LOC100273459 Electron carrier/ electron transporter/ iron ion binding protein in Zea mays

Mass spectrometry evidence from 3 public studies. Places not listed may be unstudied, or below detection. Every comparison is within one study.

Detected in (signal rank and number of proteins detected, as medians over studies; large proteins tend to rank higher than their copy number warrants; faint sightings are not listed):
- leaf (Zea mays with Bipolaris maydis)	rank 170 of 680 (1 study)
- leaf	rank 590 of 1500 (2 studies, 430 to 750)

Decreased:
- leaves of popcorn inbred line L80 (low nitrogen use efficiency) at V6 stage | low nitrogen (10% N) vs high nitrogen (100% N) | 1.8× (n=3)